Title: Haloferax volcanii cdc48d – arNOG05511 family protein (AAA-type ATPase core domain protein

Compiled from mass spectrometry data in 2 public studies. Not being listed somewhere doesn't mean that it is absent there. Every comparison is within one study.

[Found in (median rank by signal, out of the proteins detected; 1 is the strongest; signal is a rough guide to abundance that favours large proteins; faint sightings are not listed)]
* cultured cells	rank 110 of 2200 (1 study)

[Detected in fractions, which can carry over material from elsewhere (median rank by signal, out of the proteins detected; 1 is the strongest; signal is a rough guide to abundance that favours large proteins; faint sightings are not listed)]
* cultured cells, soluble fraction	rank 290 of 2200 (1 study)
* cultured cells, membranes	rank 410 of 2200 (1 study)